== Lipids of mouse mPDAC1 pancreatic cancer cells in RPMI with BSA vehicle (1 to 336 of 672) ==

mPDAC1 is a mouse pancreatic ductal adenocarcinoma cell line derived from tumours carrying Kras G12D and Trp53 loss. Here the cells were grown in the standard medium RPMI-1640 and given fatty acid-free bovine serum albumin for 24 hours, the vehicle control for a fatty acid-loading experiment. Lipids were extracted and profiled by reversed-phase LC-MS/MS in positive ion mode.

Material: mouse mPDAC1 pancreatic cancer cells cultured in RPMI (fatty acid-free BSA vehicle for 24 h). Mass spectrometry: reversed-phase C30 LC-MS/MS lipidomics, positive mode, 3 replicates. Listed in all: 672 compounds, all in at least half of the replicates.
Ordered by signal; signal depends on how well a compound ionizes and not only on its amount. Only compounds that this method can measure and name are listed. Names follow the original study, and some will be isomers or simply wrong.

PC 18:1_16:0; PC 14:0_16:0; PC 32:0; PC 18:1_18:1; PC O-34:1; PC 20:4_18:1; PC 38:5; PC O-16:1/18:0.
PC 16:1_18:1; PC 18:2_16:0; PC 18:1_18:0; PC 16:0_18:0; PC O-32:0; PC O-36:4; PE 18:0_20:4; PC O-38:5.
PC 18:2_18:1; PC 16:0_16:1; PC 36:3; PC 36:4; PC O-40:6; TG 16:0_18:1_18:1; TG 16:0_16:0_18:1; PC 22:5_18:0.
PC O-36:2; PC O-32:1; SM 34:1;O2; PC O-36:5; PC 22:6_16:0; CE 20:4; PC 30:1; PC 33:1.
PC 14:0_14:0; CE 18:1; PC 40:5; PE 36:1; Coenzyme Q9; PC 16:0_22:6; PC O-38:4; TG 14:0_16:0_18:1.
PC 40:6; PC 33:0; PC 37:2; PC O-35:1; PC 38:4; PC O-38:6; TG O-18:0_16:1_18:1; PE 18:1_20:4.
TG 12:0_18:0_22:1; PE 36:2; PE P-16:0/22:5; PC O-40:5; PC 18:1_20:1; TG 16:0_18:1_20:1; PC O-40:7; PC 33:2.
PE 34:1; Cer 18:1;O2/24:1; SM 42:2;O2; PE O-38:5: detected in 2 of 3; CE 18:2; PC O-36:3; LPC O-16:2; CE 22:6.
PC 16:1_16:1; TG 14:0_16:1_18:1; TG 14:1_20:4_22:1; PC 34:2; PC O-32:2; PE P-16:0/20:4; TG 18:1_18:1_18:1; TG O-18:0_14:0_22:5.
PE-Cer 18:1;O2/19:0; PC O-34:2; PC 39:5; HexCer 18:1;O2/16:0; PE P-16:0/22:6; LPC P-18:2; TG O-22:1_12:1_16:0; PE O-40:5.
PC 42:10; PC 34:4; PE P-18:1/18:2; TG O-12:0_22:1_22:6; PC 34:3; TG 14:0_16:0_18:0: detected in 2 of 3; TG O-16:0_18:1_22:4; HexCer 18:1;O2/24:0.
PE O-40:6; LPC P-20:5; LPC P-16:1; PC 20:4_18:0; HexCer 18:1;O2/24:1; PC O-34:0; TG 12:1_18:1_22:0; PE 40:7.
PE O-38:4; PC 20:4_17:0; TG 14:0_18:0_20:3; PC 42:8; TG 16:1_16:1_18:1; PC 42:9; PE 20:4_16:0; PC 32:2.
LPE 20:4; LPC 18:1; PC 35:2; TG 16:0_18:0_20:1; Cer 18:2;O2/24:1; CE 22:5; TG 16:0_18:0_18:0; TG 16:0_18:2_20:4.
TG 14:0_16:0_16:0; TG O-13:0_19:1_22:5; TG O-16:0_16:0_16:1; TG 18:0_34:2; PC 35:1; LPC P-18:1; TG 18:1_18:3_20:1; PC O-20:4/18:0.
HexCer 18:1;O2/22:0; TG O-20:1_16:1_22:5; SM 42:3;O2; TG 16:1_18:0_18:3; SM 34:2;O2; PC O-34:4; PC 37:4; TG 18:0_34:1.
TG 12:0_18:1_26:4; PC O-39:10; PE 38:3; PC O-37:4; PC O-18:3/18:0; PC 32:1; PE 34:2; SM 18:1;O2/24:1.
PC O-36:1; TG O-14:0_18:0_22:4; PC 38:6; PE 18:1_20:5; PC 38:1; PE P-18:0_16:1; PA O-18:2_18:1; Cer 18:2;O2/24:0.
TG 18:0_18:1_18:2; TG 16:0_18:0_20:4; LPC P-22:6; LPE 22:6; TG O-14:0_18:1_20:0; Cer 18:1;O2/22:0; TG O-18:1_18:1_22:6; TG O-32:0_22:6.
PC 36:0; TG 18:0_18:1_20:1; PE P-18:1/18:1; TG 16:0_17:1_18:1; PE 40:6; CE 22:4; CE 20:3; PC 40:2.
LPE 22:5; TG 19:0_39:6; TG P-8:0_10:0_20:4; PE P-18:0_22:6; PC 39:3; PC O-38:1; PE P-16:0_22:4: detected in 2 of 3; PE 21:1_15:1.
HexCer 36:4;O2; PE P-18:1_22:4; PC 31:0; SM 36:1;O2; LPC 22:6; TG 16:0_16:0_17:1: detected in 2 of 3; TG O-29:4_7:0_16:1; CE 16:1.
TG 13:1_18:1_23:2; SM 34:0;O2; CE 16:0; TG O-16:0_18:1_20:1; TG 7:0_20:3_29:1; PE O-18:2_20:2; TG 18:0_18:0_20:3; TG O-18:0_18:1_22:4.
TG P-14:2_18:1_22:0; TG O-32:1_22:6; TG O-43:7_15:0; PC 37:3; PE 32:1; CE 20:1; SM 32:1;O2; TG O-18:0_16:0_22:4.
PC O-40:4; TG 14:0_17:1_18:1: detected in 2 of 3; LPC P-16:2; PE 18:0_20:5; PE 18:0_20:3; PC 16:3_16:0; SM 33:1;O2; PC O-40:8.
TG 18:1_18:2_22:5; Coenzyme Q10; TG 14:1_20:0_20:3; TG 16:0_34:2; TG O-18:0_14:1_16:1; LPC O-18:2; TG O-16:0_22:5_22:6; DG 16:0_18:1.
SM 18:1;O2/16:0; PC O-31:0; PE P-18:0_20:4: detected in 2 of 3; TG O-20:1_16:1_18:1; PC O-35:5: detected in 2 of 3; TG O-16:0_16:0_20:4; TG 18:0_36:3; PC O-18:4/20:3.
TG 18:0_18:1_20:4; PC 41:6; TG 20:4_38:4; LPE 22:4; PC O-38:7; SM 18:1;O2/18:3; PE 38:5; TG 16:3_18:0_20:0.
LPC 28:0; PC 30:2; PE-Cer 18:2;O2/19:0; PE 40:5; PE 36:3; TG 18:1_18:3_20:4; LPC 22:4; DG O-17:1_20:1.
LPC P-18:3; PE P-18:0_22:5; DG 16:0_20:4; LPE 18:1; TG 18:0_30:1; PC 44:11; TG 54:1; TG 16:1_17:1_18:1.
PC 39:4; PC 33:3; SM 18:1;O2/24:2; LPC 19:1; SM 18:2;O2/24:1; TG 18:0_18:1_18:3; PE 35:1; PC O-35:4.
TG 20:1_36:2; TG 18:0_18:0_22:5; Cer 18:1;O2/23:0; PC 39:9; TG 14:0_18:1_24:3; DG 11:0_13:0; PC 35:4; TG 18:1_18:3_22:5.
TG 18:1_20:1_22:5; PE 42:8; Cer 18:2;O2/16:0; CE 22:3; PC 17:0; TG O-18:0_14:0_16:0; PC O-33:1; TG 14:1_16:0_16:1: detected in 2 of 3.
TG 12:0_12:0_20:0: detected in 2 of 3; TG O-16:0_22:4_22:5; DG O-16:0_22:5; DG 18:0_18:0; SM 41:2;O2; SM 41:1;O2; PC 40:3; TG 14:1_20:4_21:1.
PC O-14:1/16:0; PE 36:4; PG 16:0_18:1: detected in 2 of 3; PC 40:4; PC 44:9; Cer 18:2;O2/22:0; PE 20:4_16:1; TG 18:0_18:2_20:0.
LPC O-22:6; PC 40:7; SM 22:1;O3; PC 39:6; TG P-6:0_12:0_18:1; DG 18:1_18:1; TG 17:1_18:1_18:1; PC 42:7.
PC 33:4; PC P-15:2_22:6; SM 36:2;O2; LPC 17:1; PE P-14:0/22:5; PC 31:1; PE P-18:0/18:1; PE 37:4.
PC 19:0_18:1; PC O-38:2; PE O-38:8; CE 20:2; PC 37:5; SM 40:1;O2; PC 44:12; LPC 29:0.
PC O-41:11; PC 20:4_21:0; TG 16:0_18:0_22:6; PC 34:0; PC O-36:0; PC 37:6; PC O-34:3; PE O-36:1.
PC 20:4_19:0; TG O-16:1_14:0_16:0; SM 18:1;O2/18:0; TG O-9:0_16:0_29:1; TG 14:1_44:7; LPC 18:2; TG 16:0_17:0_18:1; PC O-22:6/18:0.
PE 32:0; TG 16:1_22:4_22:5; PE P-18:0_22:4; PC P-37:9; TG O-16:1_22:3_22:4; LPC 20:3; PC 16:0_15:1; TG 18:1_18:3_22:1.
TG O-16:0_22:5_22:5; TG 14:0_16:0_22:5; DG 18:0_22:5; PC O-18:3/16:0; PC 44:10; PC 42:2; Cer 18:1;O2/23:1; LPC P-20:4.

Phosphatidylcholines dominate the top of the list, led by PC 18:1_16:0, with ether-linked PCs, phosphatidylethanolamines, sphingomyelin, cholesterol esters, triglycerides and coenzyme Q9 also present. Choline-containing lipids ionize strongly in positive mode, so the ranking reflects signal rather than true relative amounts across lipid classes. Many annotations are sum compositions or tentative chain assignments from automated software.